**Phosphatidylethanolamine species in TLCD1 knockout versus wild-type human U2OS cells**

TLCD1 is a TRAM–LAG1–CLN8 domain protein that the study identifies as a lysophosphatidylethanolamine acyltransferase. It attaches a fatty acyl chain to lyso-PE to regenerate phosphatidylethanolamine (PE), so it takes part in remodeling the acyl chains of membrane phospholipids. Human U2OS osteosarcoma cells lacking TLCD1 were compared with isogenic wild-type cells. All cells were grown untreated in DMEM with fetal bovine serum.

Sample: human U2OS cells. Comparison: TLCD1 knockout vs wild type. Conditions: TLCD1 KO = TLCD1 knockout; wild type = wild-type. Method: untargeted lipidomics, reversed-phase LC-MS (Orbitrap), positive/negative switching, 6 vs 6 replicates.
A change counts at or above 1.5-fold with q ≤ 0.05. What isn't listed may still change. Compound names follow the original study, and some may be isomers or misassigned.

Of 12 compounds compared, none was higher and 2 lower in “TLCD1 KO” than in “wild type”.

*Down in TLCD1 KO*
name	fold
PE 36:5	3.6-fold
PE 34:2	1.8-fold

Both species that fall in the knockout are PE, the product class of TLCD1, and the drop is larger for the highly unsaturated PE 36:5 than for PE 34:2. The six replicates per group are separate culture wells of one knockout line and one control line, not independent lines. Species are given only as total carbon number and double bonds, so the individual acyl chains involved are not resolved.